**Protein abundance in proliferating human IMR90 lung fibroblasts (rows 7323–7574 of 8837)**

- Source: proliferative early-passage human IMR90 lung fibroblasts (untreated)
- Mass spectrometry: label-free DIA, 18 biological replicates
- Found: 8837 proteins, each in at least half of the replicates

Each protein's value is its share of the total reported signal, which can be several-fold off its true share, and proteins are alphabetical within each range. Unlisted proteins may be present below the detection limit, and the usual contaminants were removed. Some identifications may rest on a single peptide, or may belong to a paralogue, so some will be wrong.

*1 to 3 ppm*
{"Gene": "A2ML1", "Protein name": "Alpha-2-macroglobulin-like protein 1"}
{"Gene": "ABHD17B", "Protein name": "Alpha/beta hydrolase domain-containing protein 17B"}
{"Gene": "ACOX2", "Protein name": "Peroxisomal acyl-coenzyme A oxidase 2"}
{"Gene": "ADGRG6", "Protein name": "Adhesion G-protein coupled receptor G6"}
{"Gene": "AGGF1", "Protein name": "Angiogenic factor with G patch and FHA domains 1"}
{"Gene": "AGTR1", "Protein name": "Type-1 angiotensin II receptor"}
{"Gene": "AKAP1", "Protein name": "A-kinase anchor protein 1, mitochondrial"}
{"Gene": "ALOXE3", "Protein name": "Hydroperoxide isomerase ALOXE3"}
{"Gene": "AMOT", "Protein name": "Angiomotin"}
{"Gene": "ANKRD46", "Protein name": "Ankyrin repeat domain-containing protein 46"}
{"Gene": "APBA3", "Protein name": "Amyloid-beta A4 precursor protein-binding family A member 3"}
{"Gene": "ATP5PF", "Protein name": "ATP synthase peripheral stalk subunit F6, mitochondrial"}
{"Gene": "AURKAIP1", "Protein name": "Small ribosomal subunit protein mS38"}
{"Gene": "BBS2", "Protein name": "BBSome complex member BBS2"}
{"Gene": "BBS4", "Protein name": "BBSome complex member BBS4"}
{"Gene": "BBX", "Protein name": "HMG box transcription factor BBX"}
{"Gene": "BCORL1", "Protein name": "BCL-6 corepressor-like protein 1"}
{"Gene": "BDH1", "Protein name": "D-beta-hydroxybutyrate dehydrogenase, mitochondrial"}
{"Gene": "BICD1", "Protein name": "Protein bicaudal D homolog 1"}
{"Gene": "BLTP1", "Protein name": "Bridge-like lipid transfer protein family member 1"}
{"Gene": "BNC2", "Protein name": "Zinc finger protein basonuclin-2"}
{"Gene": "C2CD2", "Protein name": "C2 domain-containing protein 2"}
{"Gene": "CAAP1", "Protein name": "Caspase activity and apoptosis inhibitor 1"}
{"Gene": "CELF2", "Protein name": "CUGBP Elav-like family member 2"}
{"Gene": "CFAP97", "Protein name": "Cilia- and flagella-associated protein 97"}
{"Gene": "CHN1", "Protein name": "N-chimaerin"}
{"Gene": "CKAP2L", "Protein name": "Cytoskeleton-associated protein 2-like"}
{"Gene": "CNTRL", "Protein name": "Centriolin"}
{"Gene": "COQ2", "Protein name": "4-hydroxybenzoate polyprenyltransferase, mitochondrial"}
{"Gene": "COX17", "Protein name": "Cytochrome c oxidase copper chaperone"}
{"Gene": "CPT1C", "Protein name": "Palmitoyl thioesterase CPT1C"}
{"Gene": "CRELD1", "Protein name": "Protein disulfide isomerase CRELD1"}
{"Gene": "CUL9", "Protein name": "Cullin-9"}
{"Gene": "CYRIA", "Protein name": "CYFIP-related Rac1 interactor A"}
{"Gene": "DCAF15", "Protein name": "DDB1- and CUL4-associated factor 15"}
{"Gene": "DFFB", "Protein name": "DNA fragmentation factor subunit beta"}
{"Gene": "DMD", "Protein name": "Dystrophin"}
{"Gene": "DNAJC14", "Protein name": "DnaJ homolog subfamily C member 14"}
{"Gene": "ELF2", "Protein name": "ETS-related transcription factor Elf-2"}
{"Gene": "EPPK1", "Protein name": "Epiplakin"}
{"Gene": "ESPL1", "Protein name": "Separin"}
{"Gene": "EXO1", "Protein name": "Exonuclease 1"}
{"Gene": "FAM193A", "Protein name": "Protein FAM193A"}
{"Gene": "FBN2", "Protein name": "Fibrillin-2"}
{"Gene": "FBXO42", "Protein name": "F-box only protein 42"}
{"Gene": "FBXW9", "Protein name": "F-box/WD repeat-containing protein 9"}
{"Gene": "FOXJ3", "Protein name": "Forkhead box protein J3"}
{"Gene": "GFOD2", "Protein name": "Glucose-fructose oxidoreductase domain-containing protein 2"}
{"Gene": "GMIP", "Protein name": "GEM-interacting protein"}
{"Gene": "HDAC8", "Protein name": "Histone deacetylase 8"}
{"Gene": "HMSD", "Protein name": ""}
{"Gene": "IGFBP3", "Protein name": "Insulin-like growth factor-binding protein 3"}
{"Gene": "IP6K2", "Protein name": "Inositol hexakisphosphate kinase 2"}
{"Gene": "IQCB1", "Protein name": "IQ calmodulin-binding motif-containing protein 1"}
{"Gene": "ITGA11", "Protein name": "Integrin alpha-11"}
{"Gene": "ITPKC", "Protein name": "Inositol-trisphosphate 3-kinase C"}
{"Gene": "JAM2", "Protein name": "Junctional adhesion molecule B"}
{"Gene": "KCNE4", "Protein name": "Potassium voltage-gated channel subfamily E member 4"}
{"Gene": "KDM2B", "Protein name": "Lysine-specific demethylase 2B"}
{"Gene": "L3MBTL2", "Protein name": "Lethal(3)malignant brain tumor-like protein 2"}
{"Gene": "LATS2", "Protein name": "Serine/threonine-protein kinase LATS2"}
{"Gene": "LRIF1", "Protein name": "Ligand-dependent nuclear receptor-interacting factor 1"}
{"Gene": "MACIR", "Protein name": "Macrophage immunometabolism regulator"}
{"Gene": "MAPK12", "Protein name": "Mitogen-activated protein kinase 12"}
{"Gene": "MCC", "Protein name": "Colorectal mutant cancer protein"}
{"Gene": "MCRIP2", "Protein name": "MAPK regulated corepressor interacting protein 2"}
{"Gene": "MED19", "Protein name": "Mediator of RNA polymerase II transcription subunit 19"}
{"Gene": "METTL17", "Protein name": "Ribosome assembly protein METTL17, mitochondrial"}
{"Gene": "MIF4GD", "Protein name": "MIF4G domain-containing protein"}
{"Gene": "MRTFA", "Protein name": "Myocardin-related transcription factor A"}
{"Gene": "MTFMT", "Protein name": "Methionyl-tRNA formyltransferase, mitochondrial"}
{"Gene": "MTFR1", "Protein name": "Mitochondrial fission regulator 1"}
{"Gene": "NADK", "Protein name": "NAD kinase"}
{"Gene": "NEIL2", "Protein name": "Endonuclease 8-like 2"}
{"Gene": "NEIL3", "Protein name": "Endonuclease 8-like 3"}
{"Gene": "NLRX1", "Protein name": "NLR family member X1"}
{"Gene": "NR2F6", "Protein name": "Nuclear receptor subfamily 2 group F member 6"}
{"Gene": "NTHL1", "Protein name": "Endonuclease III-like protein 1"}
{"Gene": "OPHN1", "Protein name": "Oligophrenin-1"}
{"Gene": "ORAI1", "Protein name": "Calcium release-activated calcium channel protein 1"}
{"Gene": "ORC1", "Protein name": "Origin recognition complex subunit 1"}
{"Gene": "OSR1", "Protein name": "Protein odd-skipped-related 1"}
{"Gene": "PAN2", "Protein name": "PAN2-PAN3 deadenylation complex catalytic subunit PAN2"}
{"Gene": "PASK", "Protein name": "PAS domain-containing serine/threonine-protein kinase"}
{"Gene": "PCDHGA12", "Protein name": "Protocadherin gamma-A12"}
{"Gene": "PCDHGB3", "Protein name": "Protocadherin gamma-B3"}
{"Gene": "PEX26", "Protein name": "Peroxisome assembly protein 26"}
{"Gene": "PHAF1", "Protein name": "Phagosome assembly factor 1"}
{"Gene": "PIGM", "Protein name": "GPI alpha-1,4-mannosyltransferase I, catalytic subunit"}
{"Gene": "PIGN", "Protein name": "GPI ethanolamine phosphate transferase 1"}
{"Gene": "PIGW", "Protein name": "Glucosaminyl-phosphatidylinositol-acyltransferase PIGW"}
{"Gene": "PYGO2", "Protein name": "Pygopus homolog 2"}
{"Gene": "PYROXD1", "Protein name": "Pyridine nucleotide-disulfide oxidoreductase domain-containing protein 1"}
{"Gene": "RAB11FIP2", "Protein name": "Rab11 family-interacting protein 2"}
{"Gene": "RAB38", "Protein name": "Ras-related protein Rab-38"}
{"Gene": "RBM4B", "Protein name": "RNA-binding protein 4B"}
{"Gene": "RBMS1", "Protein name": "RNA-binding motif, single-stranded-interacting protein 1"}
{"Gene": "RBMS3", "Protein name": "RNA-binding motif, single-stranded-interacting protein 3"}
{"Gene": "RGL2", "Protein name": "Ral guanine nucleotide dissociation stimulator-like 2"}
{"Gene": "RNF145", "Protein name": "RING finger protein 145"}
{"Gene": "RNF8", "Protein name": "E3 ubiquitin-protein ligase RNF8"}
{"Gene": "RPS10P5", "Protein name": "Putative ribosomal protein eS10-like"}
{"Gene": "RRAGA", "Protein name": "Ras-related GTP-binding protein A"}
{"Gene": "RUSC2", "Protein name": "AP-4 complex accessory subunit RUSC2"}
{"Gene": "RYBP", "Protein name": "RING1 and YY1-binding protein"}
{"Gene": "SEC61A2", "Protein name": "Protein transport protein Sec61 subunit alpha isoform 2"}
{"Gene": "SERPINA10", "Protein name": "Protein Z-dependent protease inhibitor"}
{"Gene": "SETMAR", "Protein name": "Histone-lysine N-methyltransferase SETMAR"}
{"Gene": "SLC43A1", "Protein name": "Large neutral amino acids transporter small subunit 3"}
{"Gene": "SLC4A8", "Protein name": "Electroneutral sodium bicarbonate exchanger 1"}
{"Gene": "SMIM15", "Protein name": "Small integral membrane protein 15"}
{"Gene": "SPA17", "Protein name": "Sperm surface protein Sp17"}
{"Gene": "SPATA2", "Protein name": "Spermatogenesis-associated protein 2"}
{"Gene": "SPHK2", "Protein name": "Sphingosine kinase 2"}
{"Gene": "SSBP4", "Protein name": "Single-stranded DNA-binding protein 4"}
{"Gene": "STARD5", "Protein name": "StAR-related lipid transfer protein 5"}
{"Gene": "STIL", "Protein name": "SCL-interrupting locus protein"}
{"Gene": "SUV39H2", "Protein name": "Histone-lysine N-methyltransferase SUV39H2"}
{"Gene": "SYTL4", "Protein name": "Synaptotagmin-like protein 4"}
{"Gene": "TAF10", "Protein name": "Transcription initiation factor TFIID subunit 10"}
{"Gene": "TBC1D9", "Protein name": "TBC1 domain family member 9"}
{"Gene": "TICAM2", "Protein name": "TIR domain-containing adapter molecule 2"}
{"Gene": "TMEM35B", "Protein name": "Transmembrane protein 35B"}
{"Gene": "TMEM51", "Protein name": "Transmembrane protein 51"}
{"Gene": "TP53", "Protein name": "Cellular tumor antigen p53"}
{"Gene": "TPGS1", "Protein name": "Tubulin polyglutamylase complex subunit 1"}
{"Gene": "TRABD2A", "Protein name": "Metalloprotease TIKI1"}
{"Gene": "TRIM13", "Protein name": "E3 ubiquitin-protein ligase TRIM13"}
{"Gene": "TRIM68", "Protein name": "E3 ubiquitin-protein ligase TRIM68"}
{"Gene": "TRMT13", "Protein name": "tRNA:m(4)X modification enzyme TRM13 homolog"}
{"Gene": "TRMT61B", "Protein name": "tRNA (adenine(58)-N(1))-methyltransferase, mitochondrial"}
{"Gene": "TSHZ3", "Protein name": "Teashirt homolog 3"}
{"Gene": "TTC21A", "Protein name": "Tetratricopeptide repeat protein 21A"}
{"Gene": "UBE3D", "Protein name": "E3 ubiquitin-protein ligase E3D"}
{"Gene": "UBOX5", "Protein name": "RING finger protein 37"}
{"Gene": "UBXN2A", "Protein name": "UBX domain-containing protein 2A"}
{"Gene": "UHMK1", "Protein name": "Serine/threonine-protein kinase Kist"}
{"Gene": "VNN2", "Protein name": "Pantetheine hydrolase VNN2"}
{"Gene": "ZDHHC7", "Protein name": "Palmitoyltransferase ZDHHC7"}
{"Gene": "ZDHHC8", "Protein name": "Palmitoyltransferase ZDHHC8"}
{"Gene": "ZFYVE19", "Protein name": "Abscission/NoCut checkpoint regulator"}
{"Gene": "ZNF146", "Protein name": "Zinc finger protein OZF"}
{"Gene": "ZNF444", "Protein name": "Zinc finger protein 444"}
{"Gene": "ZNF462", "Protein name": "Zinc finger protein 462"}
{"Gene": "ZNF555", "Protein name": "Zinc finger protein 555"}
{"Gene": "ZNF580", "Protein name": "Zinc finger protein 580"}
{"Gene": "ZNF827", "Protein name": "Zinc finger protein 827"}

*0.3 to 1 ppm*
{"Gene": "ABI3", "Description": "ABI gene family member 3"}
{"Gene": "ACADS", "Description": "Short-chain specific acyl-CoA dehydrogenase, mitochondrial"}
{"Gene": "ADCY7", "Description": "Adenylate cyclase type 7"}
{"Gene": "AEN", "Description": "Apoptosis-enhancing nuclease"}
{"Gene": "ANKH", "Description": "Mineralization regulator ANKH"}
{"Gene": "ARHGAP11A", "Description": "Rho GTPase-activating protein 11A"}
{"Gene": "ARNT", "Description": "Aryl hydrocarbon receptor nuclear translocator"}
{"Gene": "ATF7IP2", "Description": "Activating transcription factor 7-interacting protein 2"}
{"Gene": "ATRIP", "Description": "ATR-interacting protein"}
{"Gene": "BAIAP2L1", "Description": "BAR/IMD domain-containing adapter protein 2-like 1"}
{"Gene": "BCOR", "Description": "BCL-6 corepressor"}
{"Gene": "BLOC1S5", "Description": "Biogenesis of lysosome-related organelles complex 1 subunit 5"}
{"Gene": "BPIFA1", "Description": "BPI fold-containing family A member 1"}
{"Gene": "C1orf43", "Description": "Protein C1orf43"}
{"Gene": "C9orf40", "Description": "Uncharacterized protein C9orf40"}
{"Gene": "CARMIL1", "Description": "F-actin-uncapping protein LRRC16A"}
{"Gene": "CCNI", "Description": "Cyclin-I"}
{"Gene": "CDCA5", "Description": "Sororin"}
{"Gene": "CEP104", "Description": "Centrosomal protein of 104 kDa"}
{"Gene": "CEP89", "Description": "Centrosomal protein of 89 kDa"}
{"Gene": "CLK1", "Description": "Dual specificity protein kinase CLK1"}
{"Gene": "CPS1", "Description": "Carbamoyl-phosphate synthase [ammonia], mitochondrial"}
{"Gene": "CWF19L2", "Description": "CWF19-like protein 2"}
{"Gene": "CYSTM1", "Description": "Cysteine-rich and transmembrane domain-containing protein 1"}
{"Gene": "CYTH1", "Description": "Cytohesin-1"}
{"Gene": "DAAM1", "Description": "Disheveled-associated activator of morphogenesis 1"}
{"Gene": "DENND1A", "Description": "DENN domain-containing protein 1A"}
{"Gene": "DIS3L", "Description": "DIS3-like exonuclease 1"}
{"Gene": "DNAAF9", "Description": "Dynein axonemal assembly factor 9"}
{"Gene": "DNMT3A", "Description": "DNA (cytosine-5)-methyltransferase 3A"}
{"Gene": "DYSF", "Description": "Dysferlin"}
{"Gene": "EFEMP1", "Description": "EGF-containing fibulin-like extracellular matrix protein 1"}
{"Gene": "ENTR1", "Description": "Endosome-associated-trafficking regulator 1"}
{"Gene": "FAM133B", "Description": "Protein FAM133B"}
{"Gene": "FAM241A", "Description": "Uncharacterized protein FAM241A"}
{"Gene": "FBRS", "Description": "Probable fibrosin-1"}
{"Gene": "FBXL19", "Description": "F-box/LRR-repeat protein 19"}
{"Gene": "FBXO6", "Description": "F-box only protein 6"}
{"Gene": "FGF1", "Description": "Fibroblast growth factor 1"}
{"Gene": "FOXD1", "Description": "Forkhead box protein D1"}
{"Gene": "GLRX2", "Description": "Glutaredoxin-2, mitochondrial"}
{"Gene": "GPR37", "Description": "Prosaposin receptor GPR37"}
{"Gene": "HDDC3", "Description": "Guanosine-3',5'-bis(diphosphate) 3'-pyrophosphohydrolase MESH1"}
{"Gene": "HVCN1", "Description": "Voltage-gated hydrogen channel 1"}
{"Gene": "IFT80", "Description": "Intraflagellar transport protein 80 homolog"}
{"Gene": "ITFG2", "Description": "KICSTOR complex protein ITFG2"}
{"Gene": "KANSL1", "Description": "KAT8 regulatory NSL complex subunit 1"}
{"Gene": "KAT2A", "Description": "Histone acetyltransferase KAT2A"}
{"Gene": "KCTD17", "Description": "BTB/POZ domain-containing protein KCTD17"}
{"Gene": "KIAA0586", "Description": "Protein TALPID3"}
{"Gene": "KLHL8", "Description": "Kelch-like protein 8"}
{"Gene": "KMT2B", "Description": "Histone-lysine N-methyltransferase 2B"}
{"Gene": "KMT5A", "Description": "N-lysine methyltransferase KMT5A"}
{"Gene": "LPIN2", "Description": "Phosphatidate phosphatase LPIN2"}
{"Gene": "LZTS1", "Description": "Leucine zipper putative tumor suppressor 1"}
{"Gene": "MBLAC1", "Description": "Metallo-beta-lactamase domain-containing protein 1"}
{"Gene": "MCM10", "Description": "Protein MCM10 homolog"}
{"Gene": "MED11", "Description": "Mediator of RNA polymerase II transcription subunit 11"}
{"Gene": "METTL7A", "Description": ""}
{"Gene": "MFAP4", "Description": "Microfibril-associated glycoprotein 4"}
{"Gene": "MMACHC", "Description": "Cyanocobalamin reductase / alkylcobalamin dealkylase"}
{"Gene": "MTERF1", "Description": "Transcription termination factor 1, mitochondrial"}
{"Gene": "MTFP1", "Description": "Mitochondrial fission process protein 1"}
{"Gene": "NAV2", "Description": "Neuron navigator 2"}
{"Gene": "NDUFAF6", "Description": "NADH dehydrogenase (ubiquinone) complex I, assembly factor 6"}
{"Gene": "NHLRC3", "Description": "NHL repeat-containing protein 3"}
{"Gene": "NR2C1", "Description": "Nuclear receptor subfamily 2 group C member 1"}
{"Gene": "PABIR1", "Description": "PPP2R1A-PPP2R2A-interacting phosphatase regulator 1"}
{"Gene": "PAMR1", "Description": "Inactive serine protease PAMR1"}
{"Gene": "PAXIP1", "Description": "PAX-interacting protein 1"}
{"Gene": "PCDH7", "Description": "Protocadherin-7"}
{"Gene": "PDLIM3", "Description": "PDZ and LIM domain protein 3"}
{"Gene": "PGAP1", "Description": "GPI inositol-deacylase"}
{"Gene": "PHYKPL", "Description": "5-phosphohydroxy-L-lysine phospho-lyase"}
{"Gene": "PIAS2", "Description": "E3 SUMO-protein ligase PIAS2"}
{"Gene": "PICK1", "Description": "PRKCA-binding protein"}
{"Gene": "PLEKHH3", "Description": "Pleckstrin homology domain-containing family H member 3"}
{"Gene": "PRMT6", "Description": "Protein arginine N-methyltransferase 6"}
{"Gene": "PUSL1", "Description": "tRNA pseudouridine synthase-like 1"}
{"Gene": "R3HDM2", "Description": "R3H domain-containing protein 2"}
{"Gene": "RAD17", "Description": "Cell cycle checkpoint protein RAD17"}
{"Gene": "RAD51AP1", "Description": "RAD51-associated protein 1"}
{"Gene": "RGS3", "Description": "Regulator of G-protein signaling 3"}
{"Gene": "RGS4", "Description": "Regulator of G-protein signaling 4"}
{"Gene": "RNF166", "Description": "E3 ubiquitin-protein ligase RNF166"}
{"Gene": "S100A14", "Description": "Protein S100-A14"}
{"Gene": "SAMD8", "Description": "Sphingomyelin synthase-related protein 1"}
{"Gene": "SETD1B", "Description": "Histone-lysine N-methyltransferase SETD1B"}
{"Gene": "SLC25A33", "Description": "Solute carrier family 25 member 33"}
{"Gene": "SOCS2", "Description": "Suppressor of cytokine signaling 2"}
{"Gene": "ST3GAL4", "Description": "CMP-N-acetylneuraminate-beta-galactosamide-alpha-2,3-sialyltransferase 4"}
{"Gene": "ST6GALNAC4", "Description": "Alpha-N-acetyl-neuraminyl-2,3-beta-galactosyl-1,3-N-acetyl-galactosaminide alpha-2,6-sialyltransferase"}
{"Gene": "STXBP2", "Description": "Syntaxin-binding protein 2"}
{"Gene": "TBC1D25", "Description": "TBC1 domain family member 25"}
{"Gene": "TDG", "Description": "G/T mismatch-specific thymine DNA glycosylase"}
{"Gene": "TGFBR3", "Description": "Transforming growth factor beta receptor type 3"}
{"Gene": "TPRN", "Description": "Taperin"}
{"Gene": "UBN1", "Description": "Ubinuclein-1"}
{"Gene": "USP35", "Description": "Ubiquitin carboxyl-terminal hydrolase 35"}
{"Gene": "WBP1L", "Description": "WW domain binding protein 1-like"}
{"Gene": "WDCP", "Description": "WD repeat and coiled-coil-containing protein"}
{"Gene": "ZCCHC7", "Description": "Zinc finger CCHC domain-containing protein 7"}
{"Gene": "ZMIZ2", "Description": "Zinc finger MIZ domain-containing protein 2"}
{"Gene": "ZNF143", "Description": "Zinc finger protein 143"}
{"Gene": "ZNF668", "Description": "Zinc finger protein 668"}